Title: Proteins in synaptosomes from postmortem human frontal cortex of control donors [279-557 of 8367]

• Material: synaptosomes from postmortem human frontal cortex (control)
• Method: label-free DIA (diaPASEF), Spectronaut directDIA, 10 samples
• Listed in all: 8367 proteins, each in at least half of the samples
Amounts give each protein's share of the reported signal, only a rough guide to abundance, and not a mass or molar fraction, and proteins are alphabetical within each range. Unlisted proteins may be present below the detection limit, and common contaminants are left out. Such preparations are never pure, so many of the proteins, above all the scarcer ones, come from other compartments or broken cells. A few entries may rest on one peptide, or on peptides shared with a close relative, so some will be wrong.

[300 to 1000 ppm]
gene,description
ABAT,"4-aminobutyrate aminotransferase, mitochondrial"
ACAA2,"3-ketoacyl-CoA thiolase, mitochondrial"
ACOT13,Acyl-coenzyme A thioesterase 13
ACOT7,Cytosolic acyl coenzyme A thioester hydrolase
ACTA2,"Actin, aortic smooth muscle"
ACTG1,"Actin, cytoplasmic 2"
ACTN1,Alpha-actinin-1
ACTR1A,Alpha-centractin
ACTR3,Actin-related protein 3
ADD1,Alpha-adducin
AHCYL2,Adenosylhomocysteinase 3
AK1,Adenylate kinase isoenzyme 1
ALDH4A1,"Delta-1-pyrroline-5-carboxylate dehydrogenase, mitochondrial"
ALDH9A1,4-trimethylaminobutyraldehyde dehydrogenase
ANXA5,Annexin A5
AP2S1,AP-2 complex subunit sigma
APOD,Apolipoprotein D
APOE,Apolipoprotein E
APOO,MICOS complex subunit MIC26
AQP4,Aquaporin-4
ARHGDIA,Rho GDP-dissociation inhibitor 1
ARL8B,ADP-ribosylation factor-like protein 8B
ARPC4,Actin-related protein 2/3 complex subunit 4
ATP2A2,Sarcoplasmic/endoplasmic reticulum calcium ATPase 2
ATP2B1,Plasma membrane calcium-transporting ATPase 1
ATP5F1D,"ATP synthase F(1) complex subunit delta, mitochondrial"
ATP5MK,"ATP synthase F(0) complex subunit k, mitochondrial"
ATP5PB,"ATP synthase peripheral stalk subunit b, mitochondrial"
ATP6V1C1,V-type proton ATPase subunit C 1
ATP6V1G1,V-type proton ATPase subunit G 1
ATP6V1H,V-type proton ATPase subunit H
AUH,"Methylglutaconyl-CoA hydratase, mitochondrial"
BIN1,Myc box-dependent-interacting protein 1
BSG,Basigin
CA2,Carbonic anhydrase 2
CADM2,Cell adhesion molecule 2
CADM3,Cell adhesion molecule 3
CAMK2D,Calcium/calmodulin-dependent protein kinase type II subunit delta
CAMK2G,Calcium/calmodulin-dependent protein kinase type II subunit gamma
CAMKV,CaM kinase-like vesicle-associated protein
CAP1,Adenylyl cyclase-associated protein 1
CAP2,Adenylyl cyclase-associated protein 2
CAPZA2,F-actin-capping protein subunit alpha-2
CAPZB,F-actin-capping protein subunit beta
CASKIN1,Caskin-1
CCDC6,Coiled-coil domain-containing protein 6
CCT2,T-complex protein 1 subunit beta
CCT3,T-complex protein 1 subunit gamma
CCT4,T-complex protein 1 subunit delta
CCT6A,T-complex protein 1 subunit zeta
CD59,CD59 glycoprotein
CD81,CD81 antigen
CHCHD3,MICOS complex subunit MIC19
CHCHD6,MICOS complex subunit MIC25
CHMP4B,Charged multivesicular body protein 4b
CISD1,CDGSH iron-sulfur domain-containing protein 1
CLDN11,Claudin-11
CLU,Clusterin
CNTNAP1,Contactin-associated protein 1
CORO1A,Coronin-1A
COX5A,"Cytochrome c oxidase subunit 5A, mitochondrial"
COX5B,"Cytochrome c oxidase subunit 5B, mitochondrial"
COX7B,"Cytochrome c oxidase subunit 7B, mitochondrial"
COX7C,"Cytochrome c oxidase subunit 7C, mitochondrial"
CPNE5,Copine-5
CRIP2,Cysteine-rich protein 2
CRYAB,Alpha-crystallin B chain
CTNNA2,Catenin alpha-2
DECR1,"2,4-dienoyl-CoA reductase [(3E)-enoyl-CoA-producing], mitochondrial"
DLAT,"Dihydrolipoyllysine-residue acetyltransferase component of pyruvate dehydrogenase complex, mitochondrial"
DNAJA2,DnaJ homolog subfamily A member 2
DNAJA3,"DnaJ homolog subfamily A member 3, mitochondrial"
DNAJB1,DnaJ homolog subfamily B member 1
DNAJC6,Auxilin
DNM1L,Dynamin-1-like protein
DPYSL4,Dihydropyrimidinase-related protein 4
DPYSL5,Dihydropyrimidinase-related protein 5
DTD1,D-aminoacyl-tRNA deacylase 1
DYNC1H1,Cytoplasmic dynein 1 heavy chain 1
EEF1A2,Elongation factor 1-alpha 2
EEF2,Elongation factor 2
EHD3,EH domain-containing protein 3
EIF4A1,Eukaryotic initiation factor 4A-I
EPB41L1,Band 4.1-like protein 1
ERP29,Endoplasmic reticulum resident protein 29
ETFA,"Electron transfer flavoprotein subunit alpha, mitochondrial"
FABP3,"Fatty acid-binding protein, heart"
FABP5,Fatty acid-binding protein 5
FAM162A,Protein FAM162A
FARSB,Phenylalanine--tRNA ligase beta subunit
FBXO2,F-box only protein 2
FH,"Fumarate hydratase, mitochondrial"
FHL1,Four and a half LIM domains protein 1
FKBP1A,Peptidyl-prolyl cis-trans isomerase FKBP1A
FKBP2,Peptidyl-prolyl cis-trans isomerase FKBP2
GAS7,Growth arrest-specific protein 7
GATD3,"Glutamine amidotransferase-like class 1 domain-containing protein 3, mitochondrial"
GLS,"Glutaminase kidney isoform, mitochondrial"
GNA11,Guanine nucleotide-binding protein subunit alpha-11
GNAQ,Guanine nucleotide-binding protein G(q) subunit alpha
GNAS,Guanine nucleotide-binding protein G(s) subunit alpha isoforms short
GNAZ,Guanine nucleotide-binding protein G(z) subunit alpha
GNB4,Guanine nucleotide-binding protein subunit beta-4
GNG12,Guanine nucleotide-binding protein G(I)/G(S)/G(O) subunit gamma-12
GNG2,Guanine nucleotide-binding protein G(I)/G(S)/G(O) subunit gamma-2
GNG3,Guanine nucleotide-binding protein G(I)/G(S)/G(O) subunit gamma-3
GPM6B,Neuronal membrane glycoprotein M6-b
GSN,Gelsolin
GSTM2,Glutathione S-transferase Mu 2
GSTO1,Glutathione S-transferase omega-1
GSTP1,Glutathione S-transferase P
H1-0,Histone H1.0
H2BC4,Histone H2B type 1-C/E/F/G/I
HADH,"Hydroxyacyl-coenzyme A dehydrogenase, mitochondrial"
HAPLN1,Hyaluronan and proteoglycan link protein 1
HBD,Hemoglobin subunit delta
HEPACAM,Hepatic and glial cell adhesion molecule
HIGD1A,"HIG1 domain family member 1A, mitochondrial"
HNRNPA2B1,Heterogeneous nuclear ribonucleoproteins A2/B1
HNRNPK,Heterogeneous nuclear ribonucleoprotein K
HPRT1,Hypoxanthine-guanine phosphoribosyltransferase
HRAS,GTPase HRas
HSP90B1,Endoplasmin
HSPA4,Heat shock 70 kDa protein 4
HSPB1,Heat shock protein beta-1
HSPH1,Heat shock protein 105 kDa
IDH3G,"Isocitrate dehydrogenase [NAD] subunit gamma, mitochondrial"
IGHG1,Immunoglobulin heavy constant gamma 1
IMMT,MICOS complex subunit MIC60
KBTBD11,Kelch repeat and BTB domain-containing protein 11
KRAS,GTPase KRas
L1CAM,Neural cell adhesion molecule L1
LASP1,LIM and SH3 domain protein 1
LGALS1,Galectin-1
LRRC47,Leucine-rich repeat-containing protein 47
MAL2,Protein MAL2
MAPK1,Mitogen-activated protein kinase 1
MAPK3,Mitogen-activated protein kinase 3
MARCKS,Myristoylated alanine-rich C-kinase substrate
MGST3,"Glutathione S-transferase 3, mitochondrial"
MIF,Macrophage migration inhibitory factor
MOV10,Helicase MOV-10
MPP2,MAGUK p55 subfamily member 2
MT1G,Metallothionein-1G
MYH10,Myosin-10
NAPA,Alpha-soluble NSF attachment protein
NAPG,Gamma-soluble NSF attachment protein
NCAM2,Neural cell adhesion molecule 2
NCDN,Neurochondrin
NDRG2,Protein NDRG2
NDUFA7,NADH dehydrogenase [ubiquinone] 1 alpha subcomplex subunit 7
NDUFA9,"NADH dehydrogenase [ubiquinone] 1 alpha subcomplex subunit 9, mitochondrial"
NDUFAF2,NADH dehydrogenase [ubiquinone] 1 alpha subcomplex assembly factor 2
NDUFB1,NADH dehydrogenase [ubiquinone] 1 beta subcomplex subunit 1
NDUFB3,NADH dehydrogenase [ubiquinone] 1 beta subcomplex subunit 3
NDUFB5,"NADH dehydrogenase [ubiquinone] 1 beta subcomplex subunit 5, mitochondrial"
NDUFB7,NADH dehydrogenase [ubiquinone] 1 beta subcomplex subunit 7
NDUFB8,"NADH dehydrogenase [ubiquinone] 1 beta subcomplex subunit 8, mitochondrial"
NDUFS2,"NADH dehydrogenase [ubiquinone] iron-sulfur protein 2, mitochondrial"
NDUFS4,"NADH dehydrogenase [ubiquinone] iron-sulfur protein 4, mitochondrial"
NDUFS6,"NADH dehydrogenase [ubiquinone] iron-sulfur protein 6, mitochondrial"
NDUFV2,"NADH dehydrogenase [ubiquinone] flavoprotein 2, mitochondrial"
NEFH,Neurofilament heavy polypeptide
NEGR1,Neuronal growth regulator 1
NIPSNAP1,Protein NipSnap homolog 1
NIPSNAP2,Protein NipSnap homolog 2
NNT,"NAD(P) transhydrogenase, mitochondrial"
NPTN,Neuroplastin
NRCAM,Neuronal cell adhesion molecule
NRGN,Neurogranin
NTM,Neurotrimin
OGDH,2-oxoglutarate dehydrogenase complex component E1
OGDHL,"2-oxoglutarate dehydrogenase-like, mitochondrial"
OMG,Oligodendrocyte-myelin glycoprotein
OPA1,"Dynamin-like GTPase OPA1, mitochondrial"
OXR1,Oxidation resistance protein 1
PACSIN2,Protein kinase C and casein kinase substrate in neurons protein 2
PAK1,Serine/threonine-protein kinase PAK 1
PALM,Paralemmin-1
PCBP2,Poly(rC)-binding protein 2
PDHX,"Pyruvate dehydrogenase protein X component, mitochondrial"
PDXP,Chronophin
PFKM,"ATP-dependent 6-phosphofructokinase, muscle type"
PFKP,"ATP-dependent 6-phosphofructokinase, platelet type"
PFN1,Profilin-1
PGD,"6-phosphogluconate dehydrogenase, decarboxylating"
PHF24,PHD finger protein 24
PHGDH,D-3-phosphoglycerate dehydrogenase
PHYHIP,Phytanoyl-CoA hydroxylase-interacting protein
PHYHIPL,Phytanoyl-CoA hydroxylase-interacting protein-like
PIN1,Peptidyl-prolyl cis-trans isomerase NIMA-interacting 1
PIP4K2B,Phosphatidylinositol 5-phosphate 4-kinase type-2 beta
PLCB1,"1-phosphatidylinositol 4,5-bisphosphate phosphodiesterase beta-1"
PLEC,Plectin
PPIB,Peptidyl-prolyl cis-trans isomerase B
PPP2R1A,Serine/threonine-protein phosphatase 2A 65 kDa regulatory subunit A alpha isoform
PRKCA,Protein kinase C alpha type
PRKCG,Protein kinase C gamma type
PRRT2,Proline-rich transmembrane protein 2
PSAP,Prosaposin
PSAT1,Phosphoserine aminotransferase
PTGES3,Prostaglandin E synthase 3
PTPRZ1,Receptor-type tyrosine-protein phosphatase zeta
QDPR,Dihydropteridine reductase
RAB10,Ras-related protein Rab-10
RAB11B,Ras-related protein Rab-11B
RAB14,Ras-related protein Rab-14
RAB2A,Ras-related protein Rab-2A
RAB2B,Ras-related protein Rab-2B
RAB5A,Ras-related protein Rab-5A
RAB5C,Ras-related protein Rab-5C
RAB7A,Ras-related protein Rab-7a
RAP1B,Ras-related protein Rap-1b
RHOB,Rho-related GTP-binding protein RhoB
RPL12,Large ribosomal subunit protein uL11
RPL13,Large ribosomal subunit protein eL13
RPL14,Large ribosomal subunit protein eL14
RPL15,Large ribosomal subunit protein eL15
RPL18,Large ribosomal subunit protein eL18
RPL19,Large ribosomal subunit protein eL19
RPL22,Large ribosomal subunit protein eL22
RPL23A,Large ribosomal subunit protein uL23
RPL29,Large ribosomal subunit protein eL29
RPL6,Large ribosomal subunit protein eL6
RPL7,Large ribosomal subunit protein uL30
RPL7A,Large ribosomal subunit protein eL8
RPL8,Large ribosomal subunit protein uL2
RPS13,Small ribosomal subunit protein uS15
RPS14,Small ribosomal subunit protein uS11
RPS18,Small ribosomal subunit protein uS13
RPS25,Small ribosomal subunit protein eS25
RPS28,Small ribosomal subunit protein eS28
RPS3,Small ribosomal subunit protein uS3
RPS6,Small ribosomal subunit protein eS6
RPS8,Small ribosomal subunit protein eS8
RPS9,Small ribosomal subunit protein uS4
RTN1,Reticulon-1
RTN4,Reticulon-4
RUFY3,Protein RUFY3
SCRN1,Secernin-1
SEPTIN2,Septin-2
SEPTIN4,Septin-4
SEPTIN6,Septin-6
SEPTIN8,Septin-8
SEPTIN9,Septin-9
SFXN3,Sideroflexin-3
SH3GL3,Endophilin-A3
SH3GLB2,Endophilin-B2
SIRT2,NAD-dependent protein deacetylase sirtuin-2
SLC17A7,Vesicular glutamate transporter 1
SLC1A3,Excitatory amino acid transporter 1
SLC25A12,"Electrogenic aspartate/glutamate antiporter SLC25A12, mitochondrial"
SLC25A5,ADP/ATP translocase 2
SNCG,Gamma-synuclein
SPCS3,Signal peptidase complex subunit 3
ST13,Hsc70-interacting protein
STIP1,Stress-induced-phosphoprotein 1
STMN2,Stathmin-2
STX7,Syntaxin-7
SUCLA2,"Succinate--CoA ligase [ADP-forming] subunit beta, mitochondrial"
SYNJ1,Synaptojanin-1
SYNPO,Synaptopodin
TAGLN3,Transgelin-3
TCP1,T-complex protein 1 subunit alpha
TF,Serotransferrin
TPM3,Tropomyosin alpha-3 chain
TPPP3,Tubulin polymerization-promoting protein family member 3
TSPAN7,Tetraspanin-7
TUBA8,Tubulin alpha-8 chain
TUBB6,Tubulin beta-6 chain
UBA1,Ubiquitin-like modifier-activating enzyme 1
UBE2V1,Ubiquitin-conjugating enzyme E2 variant 1
UQCRC1,"Cytochrome b-c1 complex subunit 1, mitochondrial"
UQCRQ,Cytochrome b-c1 complex subunit 8
VAPA,Vesicle-associated membrane protein-associated protein A
VCP,Transitional endoplasmic reticulum ATPase
VIM,Vimentin
VPS35,Vacuolar protein sorting-associated protein 35
WDR1,WD repeat-containing protein 1